# Simplified human gut bacterial community (SIHUMIx) in continuous bioreactor culture: solvent-control proteome at run day 15 [1-157 of 4396]

SIHUMIx is a defined consortium of eight human gut bacterial species, including Bacteroides thetaiotaomicron, Escherichia coli, Clostridium butyricum and Bifidobacterium longum. Here it was grown anaerobically in continuous-flow chemostats fed a complex intestinal medium at pH 6.5. This reactor was the ethanol vehicle control in an experiment testing bisphenol and PFAS mixtures, which were dosed into parallel reactors from day 9 to day 15. The bacterial cell pellet from run day 15, the last day of the exposure window, was analysed as a whole-community proteome.

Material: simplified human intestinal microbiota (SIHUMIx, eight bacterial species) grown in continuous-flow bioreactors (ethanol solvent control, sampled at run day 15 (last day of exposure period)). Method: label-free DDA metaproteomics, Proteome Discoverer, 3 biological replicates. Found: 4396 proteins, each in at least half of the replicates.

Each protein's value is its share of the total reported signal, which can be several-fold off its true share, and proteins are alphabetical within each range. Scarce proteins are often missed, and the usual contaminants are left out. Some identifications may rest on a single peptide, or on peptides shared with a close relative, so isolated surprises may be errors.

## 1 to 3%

| gene | accession | name |
| --- | --- | --- |
| BT_0418 | Q8AAP6 | Outer membrane porin F OS |
| BT_1691 | Q8A734 | Fructose-bisphosphate aldolase OS |
| BT_2844 | Q8A3W0 | TPR domain protein OS |
| BT_3046 | Q8A3A8 | SusC homolog OS |
| BT_4263 | Q89ZV8 | Glyceraldehyde-3-phosphate dehydrogenase OS |
| pckA | Q8A414 | Phosphoenolpyruvate carboxykinase (ATP) |
| susB | G8JZS4 | Glucan 1,4-alpha-glucosidase SusB |
| susC | Q8A1G1 | TonB-dependent receptor SusC |
| susD | Q8A1G2 | Starch-binding protein SusD |
| tuf | Q8A463 | Elongation factor Tu |

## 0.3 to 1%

| gene name | protein id | name | matched species |
| --- | --- | --- | --- |
| BT_0173 | Q8ABD7 | GGGtGRT protein | Bacteroides thetaiotaomicron |
| BT_0174 | Q8ABD6 | NifU homolog involved in Fe-S cluster formation | Bacteroides thetaiotaomicron |
| BT_0370 | Q8AAU4 | Galactokinase OS | Bacteroides thetaiotaomicron |
| BT_0644 | Q8AA21 | Pyruvate, phosphate dikinase OS | Bacteroides thetaiotaomicron |
| BT_0900 | Q8A9B5 | Putative tetratricopeptide repeat family protein OS | Bacteroides thetaiotaomicron |
| BT_1334 | Q8A840 | PhoH-like protein OS | Bacteroides thetaiotaomicron |
| BT_1373 | Q8A801 | Ferritin OS | Bacteroides thetaiotaomicron |
| BT_1548 | Q8A7H6 | Phosphoglucomutase phosphomannomutase OS | Bacteroides thetaiotaomicron |
| BT_1686 | Q8A739 | Propionyl-CoA carboxylase beta chain OS | Bacteroides thetaiotaomicron |
| BT_1747 | Q8A6X8 | Pyruvate-flavodoxin oxidoreductase OS | Bacteroides thetaiotaomicron |
| BT_2158 | Q8A5T0 | Putative dehydrogenase OS | Bacteroides thetaiotaomicron |
| BT_2167 | Q8A5S1 | Tetracycline resistance protein TetQ OS | Bacteroides thetaiotaomicron |
| BT_2256 | Q8A5I3 | Fumarate hydratase class I OS | Bacteroides thetaiotaomicron |
| BT_2263 | Q8A5H6 | Putative lipoprotein OS | Bacteroides thetaiotaomicron |
| BT_2264 | Q8A5H5 | Outer membrane protein Omp121 OS | Bacteroides thetaiotaomicron |
| BT_2268 | Q8A5H1 | SusC homolog OS | Bacteroides thetaiotaomicron |
| BT_2269 | Q8A5H0 | SusD homolog OS | Bacteroides thetaiotaomicron |
| BT_2272 | Q8A5G7 | Chromosome partition protein Smc | Bacteroides thetaiotaomicron |
| BT_2830 | Q8A3X4 | DNA-binding protein HU-beta OS | Bacteroides thetaiotaomicron |
| BT_3045 | Q8A3A9 | SusD homolog OS | Bacteroides thetaiotaomicron |
| BT_3054 | Q8A3A0 | Succinate dehydrogenase flavoprotein subunit OS | Bacteroides thetaiotaomicron |
| BT_3055 | Q8A399 | Succinate dehydrogenase iron-sulfur protein OS | Bacteroides thetaiotaomicron |
| BT_3239 | Q8A2R6 | SusC homolog OS | Bacteroides thetaiotaomicron |
| BT_3340 | Q8A2G5 | Beta-galactosidase OS | Bacteroides thetaiotaomicron |
| BT_3562 | Q8A1U6 | Endonuclease YhcR N-terminal domain-containing protein | Bacteroides thetaiotaomicron |
| BT_3901a | E7MCB0 | Conserved hypothetical membrane protein | Bacteroides thetaiotaomicron |
| dnaK | Q89YW6 | Chaperone protein DnaK | Bacteroides thetaiotaomicron |
| fusA | Q8A474 | Elongation factor G | Bacteroides thetaiotaomicron |
| gdhA | P94598 | Glutamate dehydrogenase | Bacteroides thetaiotaomicron |
| groEL | Q8A6P8 | Chaperonin GroEL | Bacteroides thetaiotaomicron |
| mdh | Q8A0W0 | Malate dehydrogenase | Bacteroides thetaiotaomicron |
| pgk | Q8A753 | Phosphoglycerate kinase | Bacteroides thetaiotaomicron |
| rplL | Q8A468 | Large ribosomal subunit protein bL12 | Bacteroides thetaiotaomicron |
| rpoB | Q8A469 | DNA-directed RNA polymerase subunit beta | Bacteroides thetaiotaomicron |
| rpoC | Q8A470 | DNA-directed RNA polymerase subunit beta' | Bacteroides thetaiotaomicron |
| rpsB | Q8A0Z4 | Small ribosomal subunit protein uS2 | Bacteroides thetaiotaomicron |
| serC | Q8A8L4 | Phosphoserine aminotransferase | Bacteroides thetaiotaomicron |
| susE | G8JZT0 | Outer membrane protein SusE | Bacteroides thetaiotaomicron |
| susF | G8JZS6 | Outer membrane protein SusF | Bacteroides thetaiotaomicron |
| tnaA | P0A853 | Tryptophanase | Escherichia coli |

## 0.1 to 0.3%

| gene | accession | protein name |
| --- | --- | --- |
| A0A6P1YWQ6 | A0A6P1YWQ6 | Phosphoenolpyruvate carboxykinase (ATP) OS |
| A0A6P1Z1I4 | A0A6P1Z1I4 | sn-glycerol-3-phosphate ABC transporter ATP-binding protein UgpC OS |
| A0A6P1Z712 | A0A6P1Z712 | Glyceraldehyde-3-phosphate dehydrogenase OS |
| A0A6P1Z8G4 | A0A6P1Z8G4 | 60 kDa chaperonin OS |
| acpP | Q8A2E6 | Acyl carrier protein |
| alaS | Q8A0M6 | Alanine--tRNA ligase |
| asnS | Q8A0Z8 | Asparagine--tRNA ligase |
| aspS | Q8A9E3 | Aspartate--tRNA ligase |
| atpA | Q8A9U7 | ATP synthase subunit alpha |
| atpD | Q8A9V4 | ATP synthase subunit beta |
| BT_0216 | Q8AB94 | Putative rubrerythrin OS |
| BT_0258 | Q8AB53 | Putative glucosamine-6-phosphate deaminase-like protein BT_0258 |
| BT_0268 | Q8AB43 | SusC homolog OS |
| BT_0269 | Q8AB42 | SusD homolog OS |
| BT_0272 | Q8AB39 | SusC homolog OS |
| BT_0275 | Q8AB36 | DUF5124 domain-containing protein |
| BT_0347 | Q8AAW5 | Transketolase OS |
| BT_0373 | Q8AAU1 | Mannose-6-phosphate isomerase OS |
| BT_0410 | Q8AAQ4 | Sporulation related OS |
| BT_0459 | Q8AAK5 | Beta-N-acetylhexosaminidase OS |
| BT_0623 | Q8AA42 | UDP-glucose 4-epimerase OS |
| BT_0655 | Q8AA10 | Superoxide dismutase OS |
| BT_0771 | Q8A9P4 | 1,4-alpha-glucan branching enzyme OS |
| BT_1100 | Q8A8R7 | Alpha-glucan phosphorylase OS |
| BT_1104 | Q8A8R3 | Small heat shock protein OS |
| BT_1106 | Q8A8R1 | Fructose-bisphosphate aldolase class I OS |
| BT_1107 | Q8A8R0 | Ferritin OS |
| BT_1152 | Q8A8L5 | D-3-phosphoglycerate dehydrogenase OS |
| BT_1185 | Q8A8I2 | OmpA-related protein OS |
| BT_1293 | Q8A881 | Alpha-glucan phosphorylase OS |
| BT_1391 | Q8A7Y3 | Bacterial outer membrane protein OS |
| BT_1526 | Q8A7J8 | Inositol-3-phosphate synthase 1 |
| BT_1685 | Q8A740 | Lactoylglutathione lyase and related protein OS |
| BT_1697 | Q8A728 | Pyruvate carboxylase subunit B OS |
| BT_1806 | Q8A6S0 | Acyl-CoA dehydrogenase OS |
| BT_1847 | Q8A6N0 | Transcriptional regulator, AraC/XylS family OS |
| BT_1955 | Q8A6C9 | Putative cell wall biogenesis protein OS |
| BT_1973 | Q8A6B2 | Glutamate dehydrogenase OS |
| BT_2055 | Q8A631 | Putative biopolymer transport protein OS |
| BT_2070 | Q8A616 | Citrate synthase OS |
| BT_2090 | Q8A5Z6 | Methylmalonyl-CoA mutase large subunit OS |
| BT_2157 | Q8A5T1 | 3-keto-disaccharide hydrolase |
| BT_2165 | Q8A5S3 | Two-component system response regulator OS |
| BT_2262 | Q8A5H7 | DUF5012 domain-containing protein |
| BT_2493 | Q8A4V4 | ROK family transcriptional repressor, with glucokinase domain OS |
| BT_2510 | Q8A4T7 | Malate dehydrogenase OS |
| BT_2570 | Q8A4M9 | Glutamate decarboxylase OS |
| BT_2794 | Q8A410 | Putative multidrug resistance protein OS |
| BT_2795 | Q8A409 | Outer membrane efflux protein OS |
| BT_3044 | Q8A3B0 | DUF4361 domain-containing protein |
| BT_3047 | Q8A3A7 | NHL repeat containing protein OS |
| BT_3182 | Q8A2X3 | Rubrerythrin OS |
| BT_3232 | Q8A2S3 | Gluconate 5-dehydrogenase OS |
| BT_3238 | Q8A2R7 | SusD homolog OS |
| BT_3560 | Q8A1U8 | TonB-dependent receptor OS |
| BT_3654 | Q8A1K7 | Beta-galactosidase OS |
| BT_3657 | Q8A1K4 | Alpha-L-arabinofuranosidase A OS |
| BT_3723 | Q8A1E3 | Putative outer membrane protein OmpH OS |
| BT_3742 | Q8A1C4 | DUF5018 domain-containing protein |
| BT_3771 | Q8A195 | 3-oxoacyl-[acyl-carrier-protein] reductase OS |
| BT_3808 | Q8A159 | Nucleotidyltransferase family protein OS |
| BT_3852 | Q8A119 | Major outer membrane protein OmpA OS |
| BT_3866 | Q8A105 | Carbamoyl-phosphate synthase (glutamine-hydrolyzing) OS |
| BT_3981 | Q8A0P0 | Uncharacterized protein |
| BT_4113 | Q8A0A8 | SusD homolog OS |
| BT_4114 | Q8A0A7 | SusC homolog OS |
| BT_4122 | Q8A099 | SusD homolog OS |
| BT_4168 | Q8A053 | SusC homolog OS |
| BT_4247 | Q89ZX4 | SusC homolog OS |
| BT_4303 | Q89ZS3 | Glycogen debranching enzyme-related protein (4-alpha-glucanotransferase) OS |
| BT_4345 | Q89ZN2 | 30S ribosomal protein S1 OS |
| BT_4368 | Q89ZK9 | TPR_REGION domain-containing protein OS |
| BT_4371 | Q89ZK6 | Peptidyl-prolyl cis-trans isomerase OS |
| clpB | Q89YY3 | Chaperone protein ClpB |
| eno | Q89Z05 | Enolase |
| glyA | Q8A9S7 | Serine hydroxymethyltransferase |
| groES | Q8A6P7 | Co-chaperonin GroES |
| htpG | Q8A9B8 | Chaperone protein HtpG |
| infB | Q8A2A1 | Translation initiation factor IF-2 |
| nagB | Q8A094 | Glucosamine-6-phosphate deaminase |
| nqrA | Q8A8K7 | Na(+)-translocating NADH-quinone reductase subunit A OS |
| pfp | Q8AB05 | Pyrophosphate--fructose 6-phosphate 1-phosphotransferase OS |
| pgi | Q8A5W2 | Glucose-6-phosphate isomerase |
| pnp | Q8A4N6 | Polyribonucleotide nucleotidyltransferase |
| purA | Q8A6N4 | Adenylosuccinate synthetase |
| purC | Q8A004 | Phosphoribosylaminoimidazole-succinocarboxamide synthase |
| purL | Q8A6Z2 | Phosphoribosylformylglycinamidine synthase OS |
| rplC | Q8A476 | Large ribosomal subunit protein uL3 |
| rplD | Q8A477 | Large ribosomal subunit protein uL4 |
| rplE | Q8A488 | Large ribosomal subunit protein uL5 |
| rplF | Q8A491 | Large ribosomal subunit protein uL6 |
| rplQ | Q8A4A3 | Large ribosomal subunit protein bL17 |
| rplY | Q89YZ1 | Large ribosomal subunit protein bL25 |
| rpoA | Q8A4A2 | DNA-directed RNA polymerase subunit alpha |
| rpsC | Q8A482 | Small ribosomal subunit protein uS3 |
| rpsD | Q8A4A1 | Small ribosomal subunit protein uS4 |
| rpsG | Q8A473 | Small ribosomal subunit protein uS7 |
| secA | Q89ZL5 | Protein translocase subunit SecA |
| secD | Q8A3W9 | Multifunctional fusion protein OS |
| susG | Q8A1G3 | Alpha-amylase SusG |
| thrS | Q8AAP2 | Threonine--tRNA ligase |
| tpiA | Q8A0U2 | Triosephosphate isomerase |
| tpx | Q8A845 | Thiol peroxidase OS |
| tsf | Q8A0Z3 | Elongation factor Ts |
| uxaB | Q8A9J0 | Altronate oxidoreductase |
| uxaC | Q8A9J2 | Uronate isomerase |
| valS | Q89ZM4 | Valine--tRNA ligase |

The most abundant proteins are dominated by the starch utilization system of Bacteroides thetaiotaomicron, with SusC and SusD and several of their homologs, the glucosidase SusB and the surface proteins SusE and SusF, all near the top. SusC and SusD form an outer-membrane complex that binds and imports glycans, helped by the surface glycan-binding proteins SusE and SusF, and SusB breaks the imported glycans down in the periplasm. Because all species are ranked together, each organism's proteins appear roughly in proportion to its share of the community, so the list mostly reflects the dominant Bacteroides alongside core glycolytic enzymes, elongation factors and chaperones. Values are each protein's share of the total community protein intensity, not absolute amounts.